## Rattus norvegicus Acy3 (N-acyl-aromatic-L-amino acid amidohydrolase (carboxylate-forming))

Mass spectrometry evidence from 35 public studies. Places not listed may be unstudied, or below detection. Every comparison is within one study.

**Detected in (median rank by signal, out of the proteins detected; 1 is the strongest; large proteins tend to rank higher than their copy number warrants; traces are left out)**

  kidney  no. 200 of 4000 (6 studies, 120 to 220)
  spinal cord  no. 420 of 6700 (2 studies, 320 to 510)
  kidney tubules  no. 550 of 5900 (1 study)
  urine  no. 340 of 1900 (1 study)
  intestinal fluid  no. 200 of 480 (1 study)
  glomerulus  no. 1400 of 6200 (1 study)
  liver  no. 1000 of 3100 (12 studies, middle half 980 to 1200)
  NR8383 macrophages  no. 920 of 1300 (1 study)
  NR8383 cells  no. 2200 of 6000 (1 study)
  trigeminal ganglion  no. 2100 of 4800 (1 study)
  spleen  no. 1600 of 2600 (1 study)
  lateral septum  no. 2100 of 3800 (1 study)
  lung  no. 2500 of 5100 (3 studies, 1500 to 3300)
  frontal cortex  no. 3000 of 5800 (2 studies, 2900 to 3100)
  submandibular gland  no. 2700 of 4700 (1 study)
  hippocampus  no. 3600 of 8000 (3 studies, 2800 to 4000)
  right ventricle  no. 3500 of 5300 (1 study)
  neurointermediate lobe of pituitary  no. 4600 of 7300 (2 studies, 4300 to 4900)

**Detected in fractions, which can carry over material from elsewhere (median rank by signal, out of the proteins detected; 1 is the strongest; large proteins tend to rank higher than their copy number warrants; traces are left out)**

  juxtamedullary renal cortex, depleted of abundant proteins  no. 37 of 1500 (1 study)
  outer renal cortex, depleted of abundant proteins  no. 62 of 1500 (1 study)

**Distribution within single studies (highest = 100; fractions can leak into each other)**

  kidney 100, liver 8, lung 4, spleen 3, down to testis 1
  kidney 100, lung 3, testis 1

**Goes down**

  angiotumoroid (tumor cells plus microvascular fragments) vs microvascular fragment spheroid — angiotumoroids of primary rat breast tumor cells co-cultured with adipose-derived microvascular fragments in low-attachment culture vs spheroids of rat adipose-derived microvascular fragments grown in low-attachment culture — quantified only in MVF spheroid (n=4)
  bile acid diet (1% w/w, 10 days) vs control diet — colonic epithelial cells isolated from male Wistar Munich rats — 1.3× (n=5)
  pregnancy (day 18 of gestation) vs non-pregnant — liver of adult female Wistar rats — 1.5× (n=7)

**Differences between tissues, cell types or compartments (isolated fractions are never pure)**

  brain vs liver — Rattus norvegicus — quantified only in liver (n=3)
  kidney vs lung — Rattus norvegicus — 31× higher (n=8, technical repeats)
  kidney vs liver — Rattus norvegicus — 3.4× higher (n=3)
  tubules vs glomeruli, after ex vivo perifusion — Rattus norvegicus — 4.9× higher (n=3)
  liver vs brain — Rattus norvegicus — 5.2× higher (n=8, technical repeats)
  lung vs kidney — Rattus norvegicus — 31× lower (n=4)
  testis vs liver, both fresh frozen — Rattus norvegicus — 5.6× lower (n=4)
  testis vs kidney — Rattus norvegicus — 83× lower (n=4)